# Protein content of kidney from wild-type mice on a standard diet (rows 1–238 of 2864)

Kidneys were taken from wild-type mice fed a standard chow diet for 24 weeks. These mice were the littermate controls in a study of a proximal-tubule-specific knockout of the mitochondrial ADP/ATP translocase ANT2 (Slc25a5). The proteins were measured by label-free mass spectrometry of whole tissue homogenates.

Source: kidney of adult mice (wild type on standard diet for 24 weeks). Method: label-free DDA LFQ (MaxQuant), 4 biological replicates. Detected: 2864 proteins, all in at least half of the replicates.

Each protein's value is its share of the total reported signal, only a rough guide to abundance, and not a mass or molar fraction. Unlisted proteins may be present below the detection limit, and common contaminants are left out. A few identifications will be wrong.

| gene | description | abundance (%) |
| --- | --- | --- |
| Hbb-b1 | Hemoglobin subunit beta-1 | 2.5 |
| Hba | Hemoglobin subunit alpha | 2.2 |
| Actb | Actin, cytoplasmic 1 | 1.5 |
| Akr1a1 | Aldo-keto reductase family 1 member A1 | 1.3 |
| H2bc4/H2bc9/H2bc7/… | Histone H2B type 1-C/E/G | 1.1 |
| Atp5f1b | ATP synthase F(1) complex catalytic subunit beta, mitochondrial | 1.1 |
| Gapdh | Glyceraldehyde-3-phosphate dehydrogenase | 0.99 |
| Acy3 | N-acyl-aromatic-L-amino acid amidohydrolase (carboxylate-forming) | 0.95 |
| Alb | Albumin | 0.94 |
| Atp5f1a | ATP synthase F(1) complex subunit alpha, mitochondrial | 0.88 |
| Mdh1 | Malate dehydrogenase, cytoplasmic | 0.84 |
| Dbi | Acyl-CoA-binding protein | 0.8 |
| Prdx5 | Peroxiredoxin-5, mitochondrial | 0.78 |
| Aldob | Fructose-bisphosphate aldolase B | 0.73 |
| Acsm2 | Acyl-coenzyme A synthetase ACSM2, mitochondrial | 0.68 |
| H2ac20/Hist2h2aa1 | Histone H2A type 2-C | 0.6 |
| Cycs | Cytochrome c, somatic | 0.59 |
| Ass1 | Argininosuccinate synthase | 0.58 |
| Atp1a1 | Sodium/potassium-transporting ATPase subunit alpha-1 | 0.58 |
| Tubb4b | Tubulin beta-4B chain | 0.57 |
| Cat | Catalase | 0.53 |
| Uqcrc1 | Cytochrome b-c1 complex subunit 1, mitochondrial | 0.53 |
| Slc25a5 | ADP/ATP translocase 2 | 0.53 |
| Mdh2 | Malate dehydrogenase, mitochondrial | 0.52 |
| Fbp1 | Fructose-1,6-bisphosphatase 1 | 0.51 |
| Sord | Sorbitol dehydrogenase | 0.5 |
| Cox6c | Cytochrome c oxidase subunit 6C | 0.48 |
| Acsm5 | Acyl-coenzyme A synthetase ACSM5, mitochondrial | 0.47 |
| Sdha | Succinate dehydrogenase [ubiquinone] flavoprotein subunit, mitochondrial | 0.47 |
| Rida | 2-iminobutanoate/2-iminopropanoate deaminase | 0.45 |
| Slc27a2 | Long-chain fatty acid transport protein 2 | 0.44 |
| Cox6b1 | Cytochrome c oxidase subunit 6B1 | 0.44 |
| Mtco2 | Cytochrome c oxidase subunit 2 | 0.44 |
| Acat1 | Acetyl-CoA acetyltransferase, mitochondrial | 0.43 |
| Keg1 | Glycine N-acyltransferase-like protein Keg1 | 0.41 |
| Prdx1 | Peroxiredoxin-1 | 0.4 |
| Aco2 | Aconitate hydratase, mitochondrial | 0.4 |
| Vdac1 | Non-selective voltage-gated ion channel VDAC1 | 0.39 |
| Aldh6a1 | Methylmalonate-semialdehyde/malonate-semialdehyde dehydrogenase [acylating], mitochondrial | 0.39 |
| Atp1b1 | Sodium/potassium-transporting ATPase subunit beta-1 | 0.39 |
| Sod1 | Superoxide dismutase [Cu-Zn] | 0.38 |
| Ppia | Peptidyl-prolyl cis-trans isomerase A | 0.38 |
| Eef1a1 | Elongation factor 1-alpha 1 | 0.38 |
| Tuba1b | Tubulin alpha-1B chain | 0.37 |
| Cryz | Quinone oxidoreductase | 0.37 |
| Idh2 | Isocitrate dehydrogenase [NADP], mitochondrial | 0.34 |
| Nme2 | Nucleoside diphosphate kinase B | 0.33 |
| Eno1 | Alpha-enolase | 0.33 |
| Tpi1 | Triosephosphate isomerase | 0.32 |
| Akr1c21 | Aldo-keto reductase family 1 member C21 | 0.31 |
| Etfa | Electron transfer flavoprotein subunit alpha, mitochondrial | 0.31 |
| Ndufa4 | Cytochrome c oxidase subunit NDUFA4 | 0.3 |
| Ldhd | Probable D-lactate dehydrogenase, mitochondrial | 0.3 |
| Afg3l2 | Mitochondrial inner membrane m-AAA protease component AFG3L2 | 0.3 |
| Letm1 | Mitochondrial proton/calcium exchanger protein | 0.3 |
| Gstm1 | Glutathione S-transferase Mu 1 | 0.29 |
| Acadm | Medium-chain specific acyl-CoA dehydrogenase, mitochondrial | 0.28 |
| Calm3/Calm2/Calm1 | Calmodulin-3 | 0.28 |
| Dld | Dihydrolipoyl dehydrogenase, mitochondrial | 0.27 |
| Hspd1 | 60 kDa heat shock protein, mitochondrial | 0.27 |
| Ldhb | L-lactate dehydrogenase B chain | 0.26 |
| Pgk1 | Phosphoglycerate kinase 1 | 0.26 |
| Pebp1 | Phosphatidylethanolamine-binding protein 1 | 0.26 |
| Ehhadh | Peroxisomal bifunctional enzyme | 0.25 |
| H4c1 | Histone H4 | 0.25 |
| Prdx4 | Peroxiredoxin-4 | 0.25 |
| Gsta1 | Glutathione S-transferase A1 | 0.25 |
| Got2 | Aspartate aminotransferase, mitochondrial | 0.24 |
| Pecr | Peroxisomal trans-2-enoyl-CoA reductase | 0.24 |
| Ywhaz | 14-3-3 protein zeta/delta | 0.24 |
| Hadh | Hydroxyacyl-coenzyme A dehydrogenase, mitochondrial | 0.24 |
| Aldh2 | Aldehyde dehydrogenase, mitochondrial | 0.23 |
| Atp5pb | ATP synthase peripheral stalk subunit b, mitochondrial | 0.23 |
| Slc25a3 | Solute carrier family 25 member 3 | 0.23 |
| Cyp4b1 | Cytochrome P450 4B1 | 0.22 |
| Pc | Pyruvate carboxylase, mitochondrial | 0.22 |
| Atp5pd | ATP synthase peripheral stalk subunit d, mitochondrial | 0.22 |
| Acaa2 | 3-ketoacyl-CoA thiolase, mitochondrial | 0.21 |
| Selenot | Thioredoxin reductase-like selenoprotein T | 0.21 |
| Cyb5a | Cytochrome b5 | 0.21 |
| Atp5po | ATP synthase peripheral stalk subunit OSCP, mitochondrial | 0.21 |
| Hspa8 | Heat shock cognate 71 kDa protein | 0.2 |
| Uqcrh | Cytochrome b-c1 complex subunit 6, mitochondrial | 0.2 |
| Atp5mf | ATP synthase F(0) complex subunit f, mitochondrial | 0.2 |
| Cox4i1 | Cytochrome c oxidase subunit 4 isoform 1, mitochondrial | 0.2 |
| Cox5a | Cytochrome c oxidase subunit 5A, mitochondrial | 0.2 |
| Scp2 | Sterol carrier protein 2 | 0.2 |
| Selenbp1 | Methanethiol oxidase | 0.19 |
| Mtatp8 | ATP synthase F(0) complex subunit 8 | 0.19 |
| G6pc1 | Glucose-6-phosphatase catalytic subunit 1 | 0.19 |
| Atp5f1d | ATP synthase F(1) complex subunit delta, mitochondrial | 0.19 |
| Esd | S-formylglutathione hydrolase | 0.19 |
| Slc25a4 | ADP/ATP translocase 1 | 0.19 |
| Sod2 | Superoxide dismutase [Mn], mitochondrial | 0.19 |
| S100a1 | Protein S100-A1 | 0.18 |
| Etfb | Electron transfer flavoprotein subunit beta | 0.18 |
| Cs | Citrate synthase, mitochondrial | 0.18 |
| Acox1 | Peroxisomal acyl-coenzyme A oxidase 1 | 0.18 |
| Cct8 | T-complex protein 1 subunit theta | 0.18 |
| Gnb2 | Guanine nucleotide-binding protein G(I)/G(S)/G(T) subunit beta-2 | 0.18 |
| Aldoa | Fructose-bisphosphate aldolase A | 0.17 |
| Atp5f1c | ATP synthase F(1) complex subunit gamma, mitochondrial | 0.17 |
| Msn | Moesin | 0.17 |
| Atp6v1a | V-type proton ATPase catalytic subunit A | 0.17 |
| Bphl | Serine hydrolase BPHL | 0.17 |
| Inmt | Indolethylamine N-methyltransferase | 0.17 |
| Hspa9 | Stress-70 protein, mitochondrial | 0.17 |
| Uqcrc2 | Cytochrome b-c1 complex subunit 2, mitochondrial | 0.17 |
| Ca2 | Carbonic anhydrase 2 | 0.17 |
| Echs1 | Enoyl-CoA hydratase, mitochondrial | 0.16 |
| Tf | Serotransferrin | 0.16 |
| Hspe1 | 10 kDa heat shock protein, mitochondrial | 0.16 |
| Ephx2 | Bifunctional epoxide hydrolase 2 | 0.16 |
| Cox7a2 | Cytochrome c oxidase subunit 7A2, mitochondrial | 0.16 |
| Acads | Short-chain specific acyl-CoA dehydrogenase, mitochondrial | 0.16 |
| Rps27a/Uba52/Ubb/… | Ubiquitin-ribosomal protein eS31 fusion protein | 0.16 |
| Mep1a | Meprin A subunit alpha | 0.16 |
| Fah | Fumarylacetoacetase | 0.16 |
| Hsp90ab1 | Heat shock protein HSP 90-beta | 0.16 |
| Aldh9a1 | 4-trimethylaminobutyraldehyde dehydrogenase | 0.15 |
| Cox6a1 | Cytochrome c oxidase subunit 6A1, mitochondrial | 0.15 |
| Gpx3 | Glutathione peroxidase 3 | 0.15 |
| Ndrg1 | Protein NDRG1 | 0.15 |
| Cyc1 | Cytochrome c1, heme protein, mitochondrial | 0.15 |
| Pdxdc1 | Pyridoxal-dependent decarboxylase domain-containing protein 1 | 0.15 |
| Pgam1 | Phosphoglycerate mutase 1 | 0.15 |
| Aldh4a1 | Delta-1-pyrroline-5-carboxylate dehydrogenase, mitochondrial | 0.15 |
| Glyat | Glycine N-acyltransferase | 0.15 |
| Psap | Prosaposin | 0.15 |
| Uso1 | General vesicular transport factor p115 | 0.15 |
| Adh1 | Alcohol dehydrogenase 1 | 0.15 |
| Suclg1 | Succinate--CoA ligase [ADP/GDP-forming] subunit alpha, mitochondrial | 0.14 |
| Mif | Macrophage migration inhibitory factor | 0.14 |
| Lap3 | Cytosol aminopeptidase | 0.14 |
| Lgals1 | Galectin-1 | 0.14 |
| Uqcr10 | Cytochrome b-c1 complex subunit 9 | 0.14 |
| Calb1 | Calbindin | 0.14 |
| Ndufa10 | NADH dehydrogenase [ubiquinone] 1 alpha subcomplex subunit 10, mitochondrial | 0.14 |
| Isoc2a | Isochorismatase domain-containing protein 2A | 0.14 |
| Vdac2 | Non-selective voltage-gated ion channel VDAC2 | 0.14 |
| Q91V76 | Ester hydrolase C11orf54 homolog | 0.14 |
| Gsta3 | Glutathione S-transferase A3 | 0.13 |
| Actn4 | Alpha-actinin-4 | 0.13 |
| Myl6 | Myosin light polypeptide 6 | 0.13 |
| Gart | Trifunctional purine biosynthetic protein adenosine-3 | 0.13 |
| Gpi | Glucose-6-phosphate isomerase | 0.13 |
| Col6a2 | Collagen alpha-2(VI) chain | 0.13 |
| Acadl | Long-chain specific acyl-CoA dehydrogenase, mitochondrial | 0.13 |
| Fh | Fumarate hydratase, mitochondrial | 0.13 |
| Acaa1b | 3-ketoacyl-CoA thiolase B, peroxisomal | 0.13 |
| Ggt1 | Glutathione hydrolase 1 proenzyme | 0.13 |
| Hao2 | 2-Hydroxyacid oxidase 2 | 0.13 |
| Ndufb10 | NADH dehydrogenase [ubiquinone] 1 beta subcomplex subunit 10 | 0.13 |
| Suclg2 | Succinate--CoA ligase [GDP-forming] subunit beta, mitochondrial | 0.13 |
| Ldha | L-lactate dehydrogenase A chain | 0.13 |
| Gss | Glutathione synthetase | 0.13 |
| Ces1f | Carboxylesterase 1F | 0.13 |
| Idh1 | Isocitrate dehydrogenase [NADP] cytoplasmic | 0.13 |
| Decr1 | 2,4-dienoyl-CoA reductase [(3E)-enoyl-CoA-producing], mitochondrial | 0.13 |
| Oxct1 | Succinyl-CoA:3-ketoacid coenzyme A transferase 1, mitochondrial | 0.12 |
| Nudt19 | Acyl-coenzyme A diphosphatase NUDT19 | 0.12 |
| Pipox | Peroxisomal sarcosine oxidase | 0.12 |
| Atp6v1g1 | V-type proton ATPase subunit G 1 | 0.12 |
| Glud1 | Glutamate dehydrogenase 1, mitochondrial | 0.12 |
| Abhd14b | Putative protein-lysine deacylase ABHD14B | 0.12 |
| Akr7a2 | Aflatoxin B1 aldehyde reductase member 2 | 0.12 |
| Ddt | D-dopachrome decarboxylase | 0.12 |
| Ndufa12 | NADH dehydrogenase [ubiquinone] 1 alpha subcomplex subunit 12 | 0.12 |
| Pgrmc1 | Membrane-associated progesterone receptor component 1 | 0.12 |
| Snrnp70 | U1 small nuclear ribonucleoprotein 70 kDa | 0.12 |
| Uqcrb | Cytochrome b-c1 complex subunit 7 | 0.12 |
| Ces2c | Acylcarnitine hydrolase | 0.12 |
| Gstp1/Gstp2 | Glutathione S-transferase P 1 | 0.12 |
| Atp5pf | ATP synthase peripheral stalk subunit F6, mitochondrial | 0.12 |
| Gatd3 | Glutamine amidotransferase-like class 1 domain-containing protein 3, mitochondrial | 0.12 |
| Hsd17b10 | 3-hydroxyacyl-CoA dehydrogenase type-2 | 0.12 |
| Ndufa9 | NADH dehydrogenase [ubiquinone] 1 alpha subcomplex subunit 9, mitochondrial | 0.12 |
| Anxa5 | Annexin A5 | 0.12 |
| Myh9 | Myosin-9 | 0.12 |
| Pdzk1 | Na(+)/H(+) exchange regulatory cofactor NHE-RF3 | 0.12 |
| Sec31a | Protein transport protein Sec31A | 0.12 |
| Tkfc | Triokinase/FMN cyclase | 0.12 |
| Lactb2 | Endoribonuclease LACTB2 | 0.11 |
| Hadha | Trifunctional enzyme subunit alpha, mitochondrial | 0.11 |
| Cfl1 | Cofilin-1 | 0.11 |
| Ugt3a2 | UDP-glucuronosyltransferase 3A2 | 0.11 |
| Ivd | Isovaleryl-CoA dehydrogenase, mitochondrial | 0.11 |
| Abracl | Costars family protein ABRACL | 0.11 |
| Lrp2 | Low-density lipoprotein receptor-related protein 2 | 0.11 |
| Idh3b | Isocitrate dehydrogenase | 0.11 |
| Aldh1l1 | Cytosolic 10-formyltetrahydrofolate dehydrogenase | 0.11 |
| Uqcrfs1 | Cytochrome b-c1 complex subunit Rieske, mitochondrial | 0.11 |
| Slc25a10 | Mitochondrial dicarboxylate carrier | 0.11 |
| Fxn | Frataxin, mitochondrial | 0.11 |
| Srsf7 | Serine/arginine-rich splicing factor 7 | 0.11 |
| Idh3a | Isocitrate dehydrogenase [NAD] subunit alpha, mitochondrial | 0.11 |
| Cse1l | Exportin-2 | 0.11 |
| Sdhb | Succinate dehydrogenase [ubiquinone] iron-sulfur subunit, mitochondrial | 0.11 |
| Cryl1 | Lambda-crystallin homolog | 0.11 |
| Ddb1 | DNA damage-binding protein 1 | 0.11 |
| Txn | Thioredoxin | 0.11 |
| Hint2 | Adenosine 5'-monophosphoramidase HINT2 | 0.11 |
| Tkt | Transketolase | 0.11 |
| Serpina1d | Alpha-1-antitrypsin 1-4 | 0.11 |
| Vil1 | Villin-1 | 0.1 |
| Arhgdia | Rho GDP-dissociation inhibitor 1 | 0.1 |
| Pter | N-acetyltaurine hydrolase | 0.1 |
| Atp6v0d2 | V-type proton ATPase subunit d 2 | 0.1 |
| Pkm | Pyruvate kinase PKM | 0.1 |
| Park7 | Parkinson disease protein 7 homolog | 0.1 |
| Fmo1 | Flavin-containing monooxygenase 1 | 0.1 |
| Gstz1 | Maleylacetoacetate isomerase | 0.1 |
| Cltc | Clathrin heavy chain 1 | 0.099 |
| Ywhae | 14-3-3 protein epsilon | 0.098 |
| Eef2 | Elongation factor 2 | 0.098 |
| Atp5mg | ATP synthase F(0) complex subunit g, mitochondrial | 0.097 |
| Cisd1 | CDGSH iron-sulfur domain-containing protein 1 | 0.096 |
| Me1 | NADP-dependent malic enzyme | 0.096 |
| Sdhc | Succinate dehydrogenase cytochrome b560 subunit, mitochondrial | 0.096 |
| Cox5b | Cytochrome c oxidase subunit 5B, mitochondrial | 0.096 |
| Ndufab1 | Acyl carrier protein, mitochondrial | 0.096 |
| Gpx1 | Glutathione peroxidase 1 | 0.096 |
| Cdh16 | Cadherin-16 | 0.095 |
| Ndufs2 | NADH dehydrogenase [ubiquinone] iron-sulfur protein 2, mitochondrial | 0.094 |
| Gk | glycerol kinase | 0.094 |
| Vcp | Transitional endoplasmic reticulum ATPase | 0.093 |
| Aldh8a1 | 2-aminomuconic semialdehyde dehydrogenase | 0.093 |
| Rpsa | Small ribosomal subunit protein uS2 | 0.093 |
| Sptan1 | Spectrin alpha chain, non-erythrocytic 1 | 0.093 |
| Bdh1 | D-beta-hydroxybutyrate dehydrogenase, mitochondrial | 0.092 |
| Ndufa8 | NADH dehydrogenase [ubiquinone] 1 alpha subcomplex subunit 8 | 0.092 |
| Ogdh | 2-oxoglutarate dehydrogenase complex component E1 | 0.092 |
| Q8VE95 | UPF0598 protein C8orf82 homolog | 0.092 |
| Tagln2 | Transgelin-2 | 0.091 |
| Khk | Ketohexokinase | 0.091 |
| Sardh | Sarcosine dehydrogenase, mitochondrial | 0.091 |
| Eci1 | Enoyl-CoA delta isomerase 1, mitochondrial | 0.09 |
| Gatm | Glycine amidinotransferase, mitochondrial | 0.09 |

Proximal tubule enzymes rank high, including Acy3, Acsm2, Acsm5, aldolase B, fructose-1,6-bisphosphatase, Keg1 and the fatty acid transporter Slc27a2, alongside many respiratory chain and ATP synthase subunits, as expected for this mitochondria-rich epithelium. ANT2 itself is among the abundant proteins. Hemoglobin and albumin at the top come from blood retained in the tissue.